# Lingo2, Leucine-rich repeat and immunoglobulin-like domain-containing nogo receptor-interacting protein 2 in Mus musculus

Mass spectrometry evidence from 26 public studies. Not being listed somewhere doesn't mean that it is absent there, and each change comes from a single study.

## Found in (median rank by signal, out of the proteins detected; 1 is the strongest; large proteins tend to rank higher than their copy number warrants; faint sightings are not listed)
- cortex; rank 2400 of 6700 (1 study)
- dentate gyrus; rank 2200 of 4700 (1 study)
- hippocampal neurons; rank 3300 of 8000 (1 study)
- nucleus accumbens; rank 2900 of 5400 (1 study)
- hippocampus; rank 3600 of 6800 (6 studies, 2600 to 4100)
- brain; rank 4000 of 7800 (7 studies, 2900 to 6800)
- hypothalamus; rank 3800 of 7100 (3 studies, 3400 to 4200)
- cerebral cortex; rank 4300 of 6700 (2 studies, 4300 to 4400)
- prefrontal cortex; rank 4200 of 6200 (1 study)
- striatum; rank 5100 of 8300 (2 studies, 4300 to 5900)
- cortical neurons; rank 5600 of 8600 (1 study)
- thalamus; rank 6100 of 8800 (1 study)
- liver; rank 7300 of 11000 (1 study)

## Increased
- cerebrospinal fluid of 3-month-old C57BL/6J mice; pexidartinib (PLX3397) microglia depletion vs untreated control: 3.4-fold (n=9)

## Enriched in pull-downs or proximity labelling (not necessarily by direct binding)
- primary hippocampal neurons from wild-type neonatal mice cultured to DIV12, biotinylated by antibody-guided proximity labeling; anti-IgLON5 antibody-induced IgLON5 cluster proximity labeling vs control IgG labeling: 19-fold (n=4)

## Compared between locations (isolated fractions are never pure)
- Mus musculus; kidney vs brain: 3-fold lower (n=2)
- Mus musculus; liver vs brain: 2.6-fold lower (n=2)